Title: SAUSA300_0119 – Ornithine cyclodeaminase, Staphylococcus aureus

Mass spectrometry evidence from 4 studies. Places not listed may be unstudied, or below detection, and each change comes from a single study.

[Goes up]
Staphylococcus aureus USA300 LAC wild-type cells grown in TSB | 500 µM 2,2-dipyridyl (6 h) vs untreated | 3000-fold (n=3)
Staphylococcus aureus USA300 Lac (JE2) cells | 6 µM L15 (5 h) vs DMSO | 2.6-fold (n=4)
Staphylococcus aureus JE2 (MRSA) cultures grown on agar | growth on bovine serum vs growth on BHI | quantified only in Serum (n=5)
Staphylococcus aureus JE2 (MRSA) cultures grown on agar | growth in milk vs growth on BHI | quantified only in Milk (n=5)

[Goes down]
cells of Staphylococcus aureus USA300 LAC grown in TSB | 16 h vs 3 h of growth | 2.8-fold (n=4)
Staphylococcus aureus JE2 (MRSA) cultures grown on agar | growth in milk vs growth on bovine serum | 75-fold (n=5)